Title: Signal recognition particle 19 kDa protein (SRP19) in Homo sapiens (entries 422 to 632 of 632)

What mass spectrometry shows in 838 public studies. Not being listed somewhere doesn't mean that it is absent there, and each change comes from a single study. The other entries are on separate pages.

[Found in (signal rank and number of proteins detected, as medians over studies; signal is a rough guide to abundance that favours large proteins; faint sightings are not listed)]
- ME-1 cells — rank 3200 of 5800 (1 study)
- GP2d cells — rank 3400 of 6700 (1 study)
- Caco-2 cells — rank 3000 of 5200 (5 studies, 2300 to 4100)
- MEL202 R625G-DEG cells — rank 3700 of 7900 (1 study)
- UT-7 cells — rank 3200 of 5900 (1 study)
- 293T cells (Homo sapiens with Severe acute respiratory syndrome coronavirus 2) — rank 3700 of 7600 (1 study)
- T24 cells — rank 3200 of 5700 (3 studies, 1500 to 3300)
- enteroids — rank 3400 of 6300 (1 study)
- iPSC-derived microglia — rank 3500 of 6700 (2 studies, 2900 to 4000)
- tumor pericytes — rank 3200 of 5600 (1 study)
- ML-2 cells — rank 3300 of 5800 (1 study)
- HSMM-C3 cells — rank 2800 of 4100 (1 study)
- HL-60 cells — rank 3200 of 5700 (3 studies, 2200 to 3600)
- MOLM-13 cells — rank 3700 of 7600 (2 studies, 3600 to 3900)
- Calu-3 cells (Homo sapiens with Severe acute respiratory syndrome coronavirus 2) — rank 3700 of 7400 (3 studies, 2200 to 4300)
- HBEC3-KT cells — rank 2900 of 4600 (1 study)
- mammary epithelial and breast cancer cell lines — rank 2800 of 4300 (1 study)
- SiHa cells (Homo sapiens with Human papillomavirus type 16) — rank 2700 of 3900 (1 study)
- SU.86.86 cells — rank 3900 of 7900 (1 study)
- foreskin fibroblasts — rank 3700 of 7200 (1 study)
- OCI-AML5 cells — rank 3300 of 5900 (1 study)
- LM2 cells — rank 3700 of 7400 (1 study)
- HAP1 cells — rank 3700 of 7200 (8 studies, middle half 3100 to 3900)
- WaGa cells (Homo sapiens with Merkel cell polyomavirus) — rank 2800 of 4200 (1 study)
- N/TERT-1 keratinocytes — rank 3600 of 6900 (1 study)
- HEL cells — rank 3200 of 5500 (1 study)
- kidney cortex — rank 3400 of 6200 (1 study)
- SCaBER cells — rank 3200 of 5400 (1 study)
- bronchial epithelial cells (Homo sapiens with Severe acute respiratory syndrome-related coronavirus) — rank 3200 of 5400 (1 study)
- HEK293 Flp-In cells — rank 4100 of 8400 (1 study)
- KG-1a cells — rank 3400 of 6000 (1 study)
- MCF7 and T47D cells — rank 3800 of 7400 (1 study)
- kidney organoids — rank 2900 of 4200 (1 study)
- gingival fibroblasts (Homo sapiens with Human alphaherpesvirus 1) — rank 3200 of 5200 (1 study)
- HPNE cells — rank 3200 of 4900 (1 study)
- colon organoids — rank 3900 of 7500 (1 study)
- adrenal gland — rank 3600 of 6300 (1 study)
- prostate cancer organoids — rank 3800 of 7100 (1 study)
- aortic smooth muscle cells — rank 3300 of 5300 (1 study)
- cortical organoids — rank 3200 of 4900 (1 study)
- iPSC-derived astrocytes (Homo sapiens with JC polyomavirus) — rank 3900 of 7600 (1 study)
- T2 cells — rank 3100 of 4700 (1 study)
- SKOV3-IP1 cells — rank 3600 of 6300 (1 study)
- cardiac organoids — rank 3700 of 6600 (1 study)
- memory T cells — rank 3400 of 5500 (1 study)
- HepAD38 cells — rank 3000 of 4400 (1 study)
- PLB-985 cells — rank 3500 of 5900 (1 study)
- Flp-In 293 cells — rank 4000 of 7700 (1 study)
- skin — rank 3300 of 5200 (3 studies, 2100 to 3500)
- Ramos cells — rank 3100 of 4500 (3 studies, 1600 to 3600)
- TEX cells — rank 3800 of 6800 (1 study)
- soleus muscle — rank 3500 of 5800 (1 study)
- KURAMOCHI cells — rank 3300 of 5100 (1 study)
- Calu-3 cells — rank 4000 of 7400 (2 studies, 3300 to 4700)
- NALM-6 cells — rank 4200 of 8100 (1 study)
- ARPE-19 cells — rank 3800 of 6600 (2 studies, 3000 to 4600)
- NCI-H1568 cells — rank 4000 of 7200 (1 study)
- HEL92.1.7 cells — rank 3600 of 5800 (1 study)
- SW1463 cells — rank 4300 of 8600 (1 study)
- kidney tubular epithelial cells — rank 4500 of 9200 (1 study)
- renal proximal tubular epithelial cells — rank 4100 of 7500 (1 study)
- CD8+ CAR-T cells — rank 3800 of 6400 (1 study)
- renal proximal tubular epithelial cells (Homo sapiens with BK polyomavirus) — rank 4100 of 7500 (1 study)
- colorectal tumor — rank 4000 of 7000 (2 studies, 2700 to 5200)
- cultured breast cell line — rank 4000 of 6900 (1 study)
- KG-1 cells — rank 3700 of 6000 (1 study)
- ERα-CALUX cells — rank 3300 of 4700 (1 study)
- colon mucosa — rank 3400 of 4900 (1 study)
- NCI-H23 cells — rank 3600 of 5400 (2 studies, 1200 to 6000)
- synovial fibroblasts — rank 3800 of 6000 (1 study)
- U251 cells — rank 4000 of 6600 (2 studies, 2900 to 5200)
- intestinal organoid monolayers (Homo sapiens with microbial community) — rank 3900 of 6300 (1 study)
- KYSE-270 cells — rank 4500 of 8300 (1 study)
- DKFZ-BT40 cells — rank 3700 of 5600 (1 study)
- liver spheroids — rank 3800 of 5900 (1 study)
- OV231 cells — rank 4200 of 7200 (1 study)
- RS4;11 cells — rank 3800 of 5800 (1 study)
- SIG-M5 cells — rank 3800 of 5800 (1 study)
- SNU-423 cells — rank 4100 of 6600 (1 study)
- MM6 cells — rank 3900 of 5900 (1 study)
- esophagus — rank 4000 of 6000 (1 study)
- prefrontal cortex — rank 4800 of 8500 (1 study)
- breast tumor — rank 3900 of 5800 (2 studies, 3300 to 4600)
- embryoid bodies — rank 4400 of 7200 (1 study)
- iPSC-derived neural cells — rank 4700 of 8300 (1 study)
- medulloblastoma — rank 4600 of 7700 (2 studies, 4200 to 4900)
- A549 cells (Homo sapiens with Influenza A virus) — rank 4400 of 7100 (4 studies, 2600 to 5600)
- cerebral cortex — rank 4100 of 6200 (2 studies, 3900 to 4400)
- Huh7 cells (Homo sapiens with MERS coronavirus) — rank 4400 of 6900 (1 study)
- hippocampal graft (Homo sapiens with Mus musculus) — rank 4600 of 7600 (1 study)
- exocrine pancreas parenchyma — rank 4100 of 5900 (1 study)
- colon goblet cells — rank 4400 of 6800 (1 study)
- hESC-derived organoids — rank 4600 of 7200 (1 study)
- A-498 cells — rank 4700 of 7400 (1 study)
- thoracic aorta — rank 4500 of 6800 (1 study)
- skin tumor — rank 4400 of 6500 (1 study)
- medulloblastoma tumor — rank 5000 of 8300 (1 study)
- fibroblasts (Homo sapiens with Human betaherpesvirus 5) — rank 4600 of 6900 (1 study)
- K029A cells — rank 4500 of 6600 (1 study)
- mesangial cells — rank 4600 of 6800 (1 study)
- BT-20 cells — rank 5100 of 8100 (1 study)
- KBM-7 cells — rank 5000 of 7500 (1 study)
- pancreatic islets — rank 4800 of 6900 (1 study)
- KCNR cells — rank 5900 of 8700 (1 study)
- MAST109 cells — rank 5900 of 8700 (1 study)

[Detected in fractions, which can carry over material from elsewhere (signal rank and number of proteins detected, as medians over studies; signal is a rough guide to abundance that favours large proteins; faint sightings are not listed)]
- T-47D cells, extracellular vesicles — rank 200 of 690 (1 study)
- SH-SY5Y cells, cell surface — rank 470 of 2300 (1 study)
- MDA-MB-231 cells, membranes — rank 700 of 4300 (1 study)
- SW480 cells, culture medium — rank 1100 of 5100 (1 study)
- MDA-MB-231 cells, nucleus — rank 1000 of 4600 (1 study)
- HEK293F cells, cytoplasm — rank 1200 of 5700 (1 study)
- NGP cells, plasma membrane — rank 1200 of 5500 (1 study)
- HEK293 cells, nucleoplasm — rank 1100 of 4000 (1 study)
- neuroblastoma xenograft, plasma membrane — rank 1300 of 4400 (1 study)
- MDA-MB-231 cells, cytosol — rank 1300 of 4200 (1 study)
- IMR-90 cells, insoluble fraction — rank 1800 of 7300 (1 study)

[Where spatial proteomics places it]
- cytosol — U2OS cells, SGBS adipocytes, SGBS preadipocytes
- cytosol, including cytoskeleton — HCC827 cells, NCI-H322 cells
- endoplasmic reticulum (UniProt gives cytoplasm and nucleus) — HEK293 cells, iNeurons

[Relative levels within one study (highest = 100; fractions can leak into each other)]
- haematopoietic and lymphoid cancer cell lines 100, autonomic ganglia cancer cell lines 70, prostate cancer cell lines 64, stomach cancer cell lines 63, down to biliary tract cancer cell lines 31
- SET-2 cells 100, SD-1 cells 100, EOL-1 cells 92, THP-1 cells 85, down to SKM-1 cells 33
- SK-MEL-3 cells 100, A375 cells 88, SH-4 cells 88, RPMI-7951 cells 86, down to G-361 cells 49
- COR-L24 cells 100, TT cells 84, SU.86.86 cells 65, KYSE-270 cells 44
- U2OS cells 100, RPE1 cells 68, HCT116 cells 58, HEK293T cells 55
- HepG2 cells 100, HLE cells 89, HuH-1 cells 88, HuH-6 cells 83, down to PH5CH hepatocytes 46
- AsPC-1 cells 100, HPAC cells 96, Panc 10.05 cells 85, MIA PaCa-2 cells 71, down to PANC-1 cells 42
- HepG2 cells 100, HLE cells 89, HuH-1 cells 88, Huh-6 cells 83, down to PH5CM-LTb1 cells 40
- pancreatic stellate cells 100, PANC-1 cells 56, PANC-1 and stellate cell co-culture 47
- NIH:OVCAR-3 cells 100, OVSAHO cells 95, SK-OV-3 cells 94, JHOC-5 cells 91, down to KURAMOCHI cells 34

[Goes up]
- PeS-9 (4 µM, 48 h) vs DMSO vehicle — human 22Rv1 prostate cancer cells — 1.6x (n=3)
- EBV infection (2 days) vs uninfected — primary B cells isolated from human peripheral blood and cultured — 1.3x (n=3)
- EBV infection (4 days) vs uninfected — primary B cells isolated from human peripheral blood and cultured — 1.7x (n=3)
- EBV infection (7 days) vs uninfected — primary B cells isolated from human peripheral blood and cultured — 1.8x (n=3)
- EBV infection (14 days) vs uninfected — primary B cells isolated from human peripheral blood and cultured — 2x (n=3)
- EBV infection (28 days) vs uninfected — primary B cells isolated from human peripheral blood and cultured — 2x (n=3)
- triple-negative breast tumor vs matched adjacent non-tumor tissue — surgically resected breast tissue from patients with triple-negative breast cancer — 3.3x (n=9)
- SARS-CoV-2 infection (24 h) vs mock — human Calu-3 cells — 1.4x (n=3)
- cortical organoids (IDMA medium) vs undifferentiated iPSCs — 10-week cortical organoids differentiated from human induced pluripotent stem cells vs human induced pluripotent stem cells (UCLiOO017-A-1 line) — quantified only in IDMA organoid (n=3)
- cortical organoids (BrainPhys medium) vs undifferentiated iPSCs — 10-week cortical organoids differentiated from human induced pluripotent stem cells vs human induced pluripotent stem cells (UCLiOO017-A-1 line) — quantified only in BrainPhys organoid (n=3)
- Q-VD-OPh vs DMSO vehicle — normal human epidermal keratinocytes cultured from neonatal foreskin — quantified only in Q-VD-OPh (n=3)
- CSC-enriched spheroids in serum-free 3D culture vs adherent parental cells in serum-containing medium — human HCT116 colorectal cancer cells — 1.9x (n=3)
- HNF4A DNA-binding domain deletion vs wild type, at day 16 — immature hepatocytes (day 16 of differentiation) derived from human embryonic stem cells — 3.2x (n=4)
- Zika virus infection vs mock, in empty-vector control cells — human Huh7.5 hepatoma cells transduced with lentivirus — 2.7x (n=4)
- day 8 vs day 0 of neuronal differentiation — H9 human embryonic stem cells differentiating into induced neurons by NGN2 induction — 1.5x (n=2)
- day 10 vs day 0 of neuronal differentiation — H9 human embryonic stem cells differentiating into induced neurons by NGN2 induction — 1.3x (n=2)
- day 60 vs day 5 of maturation, wild type — human iPSC-derived cardiomyocytes — 28x (n=3)
- day 60 vs day 5 of maturation, cTnC D65A mutant — human iPSC-derived cardiomyocytes — 14x (n=3)
- day 21 of differentiation vs day 0 iPSCs — human Ff-I01 iPSCs differentiated into hepatocyte-like cells in 2D culture — 1.6x (n=3)
- FGF2 (24 h) vs control — human MCF-7 breast cancer cells — 1.7x (n=3)
- FGF4 (24 h) vs control — human MCF-7 breast cancer cells — 1.6x (n=3)
- NEDD4 siRNA knockdown vs control siRNA — human MDA-MB-231 breast cancer cells — 1.4x (n=3)
- 10 µM TBBPA vs DMSO (8 days) — in vitro differentiated human SGBS adipocytes — 1.6x (n=4)
- 10-fold excess cysteine vs complete medium (24 h) — human SKBR3 cells — 1.5x (n=3)
- 500 nM decitabine vs untreated — human SKOV3-IP1 ovarian cancer cells — 2x (n=3)

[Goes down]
- 22Rv1 prostate cancer cells vs benign RWPE-1 cells, both in MEM — human 22Rv1 prostate cancer cells vs human RWPE-1 benign prostate epithelial cells — 2x (n=3)
- adrenocortical tumour vs normal adrenal tissue — adrenal gland tissue from children — 1.7x (n=32)
- conversion into adipocyte-like cells vs non-converted fibroblasts — normal human dermal fibroblasts cultured in vitro — 2.9x (n=6)
- gefitinib-resistant HCC827/GR vs parental HCC827 — human HCC827 lung adenocarcinoma cells — 1.6x (n=3)
- MG132 vs DMSO in complete medium — human HEK293T cells — 1.7x (n=4)
- day 12 of HC3X differentiation vs day 0 undifferentiated — human induced pluripotent stem cells undergoing hepatogenic differentiation — 1.5x (n=4)
- day 20 of HC3X differentiation vs day 0 undifferentiated — human induced pluripotent stem cells undergoing hepatogenic differentiation — 1.6x (n=4)
- ionizing radiation-induced senescence vs proliferating cells — human hTERT RPE-1 retinal pigment epithelial cells — 1.6x (n=4)
- 9 days of differentiation vs undifferentiated iPSCs — human iPSC-derived NGN2-induced glial-free excitatory neurons (igNeurons) differentiated from iPSCs — 2.3x (n=3)
- day 40 neurons vs undifferentiated iPSCs — human iPSC-derived NGN2-induced glial-free excitatory neurons (igNeurons) differentiated from iPSCs — 2.9x (n=3)
- palbociclib (7 days) vs DMSO, in serum-containing medium — human MDA-MB-231 breast cancer cells — 1.3x (n=2)
- palbociclib (7 days) vs DMSO, serum-free medium for the last 24 h — human MDA-MB-231 breast cancer cells — 1.3x (n=3)
- Zika virus Pf13 (48 h) vs mock-infected — human primary myoblasts from quadriceps muscle — quantified only in Mock 48 h (n=3)
- acinar cell carcinoma vs normal — formalin-fixed paraffin-embedded pancreas tissue from people — 2x (n=9)
- pancreatoblastoma vs normal — formalin-fixed paraffin-embedded pancreas tissue from people — 2.5x (n=9)
- pancreatic ductal adenocarcinoma vs normal — formalin-fixed paraffin-embedded pancreas tissue from people — 3.8x (n=9)
- 500 nM brequinar (7 days) vs DMSO — human PaTu-8902 pancreatic cancer cells — 1.3x (n=3)
- 5 uM brequinar (24 h) vs DMSO — human PaTu-8988T pancreatic cancer cells — 1.3x (n=3)
- day 8 vs day 0 of neuronal induction, 2D culture — human ReNcell neural stem cells differentiated into neurons — 1.5x (n=2)
- day 18 vs day 0 of neuronal induction, 2D culture — human ReNcell neural stem cells differentiated into neurons — 1.7x (n=2)
- retinoic acid (7 days) vs vehicle — human SH-SY5Y neuroblastoma cells — quantified only in vehicle 7 d (n=3)
- TNF plus cycloheximide (24 h) vs before treatment — culture supernatant of human THP-1 cells — 2.4x (n=4)
- temozolomide for 6 days vs untreated — human U251 glioblastoma cells under continuous temozolomide treatment — 2.2x (n=5)
- temozolomide for 10 days vs untreated — human U251 glioblastoma cells under continuous temozolomide treatment — 1.8x (n=5)
- CPSF6 knockdown vs non-silencing control, both at 37 °C — human U-2 OS osteosarcoma cells — 1.7x (n=4)
- CPSF6 knockdown vs non-silencing control, both at 32 °C — human U-2 OS osteosarcoma cells — 1.6x (n=4)
- CPSF6 knockdown vs non-silencing control, both at 39 °C — human U-2 OS osteosarcoma cells — 1.6x (n=4)

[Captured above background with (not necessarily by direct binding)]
- biotin labeling vs no biotin, both after bafilomycin A1 pretreatment — streptavidin pull-downs from human cells expressing miniTurbo-OPTN-GFP — 3.9x (n=4)
- anti-PDZD8 immunoprecipitation vs no-antibody control — immunoprecipitates from DSP-crosslinked human HCT116 cells — quantified only in PDZD8 IP (n=3)
- anti-Protrudin immunoprecipitation vs no-antibody control — immunoprecipitates from DSP-crosslinked human HCT116 cells — quantified only in Protrudin IP (n=3)
- G73,74A FUBI-eS30-StHA pull-down vs HASt-GFP pull-down — StrepTactin pull-downs from human HEK293 Flp-In T-REx cells — quantified only in G73,74A mutant (n=3)
- G74V FUBI-eS30-StHA pull-down vs HASt-GFP pull-down — StrepTactin pull-downs from human HEK293 Flp-In T-REx cells — quantified only in G74V mutant (n=3)
- AMP-Rlig1 pull-down vs bead control, menadione-treated cells — pull-downs with recombinant AMP-Rlig1 from lysates of human HEK293 Rlig1-knockout cells vs pull-downs with beads alone from lysates of human HEK293 Rlig1-knockout cells — 3.5x (n=3)
- GlcNAz labeling vs no GlcNAz — GlcNAz click-chemistry pull-downs from human HEK293T cells — 9.2x (n=3)
- BirA*-PHF21A pull-down vs BirA*-NLS — streptavidin pull-downs from human HEK293T cells transiently expressing BirA* fusion proteins — quantified only in PHF21A bait (n=3)
- GFP-TRIB2 pull-down vs GFP alone — anti-GFP pull-downs from human HEK293T cells transiently expressing GFP-fusion proteins — quantified only in TRIB2 (n=3)
- 673A-MA probe pull-down vs DMSO no-probe control — streptavidin pull-downs from human cells with doxycycline-induced NRAS Q61R expression after 14 days of senescence induction — 6.6x (n=4)

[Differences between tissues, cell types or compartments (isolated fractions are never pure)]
- membrane/organelle fraction vs cytosol, resting cells — Homo sapiens CD4+ T cells — 1.4x higher (n=3)
- cultured fibroblasts vs cultured keratinocytes — Homo sapiens — 2.6x higher (n=5)
- embryonic stem cells vs foreskin fibroblasts — Homo sapiens — 1.5x higher (n=3)
- fibroblasts vs iPSCs — Homo sapiens — 1.6x higher (n=3)
- nuclear fraction vs cytoplasmic fraction — Homo sapiens HEK293F cells — 3.6x lower (n=4)
- HepG2 cells vs PH5CH hepatocytes — Homo sapiens — 2.1x higher (n=3)
- HLE cells vs PH5CH hepatocytes — Homo sapiens — 1.9x higher (n=3)
- hiPS cells vs HEK293 cells, both carrying inducible KRAB-dCas9 — Homo sapiens — 1.7x higher (n=3)
- KURAMOCHI vs OVSAHO cells — Homo sapiens — 2.6x lower (n=6)
- KURAMOCHI vs NIHOVCAR3 cells — Homo sapiens — 2.8x lower (n=6)
- KURAMOCHI vs CAOV3 cells — Homo sapiens — 2.3x lower (n=6)
- hSYN1::dTomato+ neurons vs SOX2::EGFP+ progenitors at day 40 — Homo sapiens — 1.6x higher (n=3)
- ductal organoids vs exocrine tissue — Homo sapiens — 4.7x lower (n=2)
- islets vs exocrine tissue, non-pregnant — Homo sapiens — 2.7x lower (n=6)

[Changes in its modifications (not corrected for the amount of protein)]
- S128 phosphorylation (P09132): okadaic acid vs untreated — human retinal pigment epithelial cells — 2.5x higher (n=3)
- S135 phosphorylation (P09132): 30 min anti-IgM stimulation vs unstimulated, both with DMSO solvent — human BL-2 Burkitt lymphoma cells — 1.6x higher (n=2)
- S135 phosphorylation (P09132): vvDD-IL2 vaccinia virus infection vs mock — human PANC-1 pancreatic carcinoma cells — 1.8x higher (n=4)
- S135 phosphorylation (P09132): DYRK1B-SFB overexpression (doxycycline, 36 h) vs DYRK1B control line — human RPE1 epithelial cells — 1.4x lower (n=2)
- S135 phosphorylation (P09132): SCF (8 min) vs untreated — human skin-derived mast cells cultured from skin — 1.7x lower (n=3)
- S135 phosphorylation (P09132): SCF (8 min) vs untreated — human skin-derived mast cells cultured from foreskin tissue — 1.7x lower (n=3)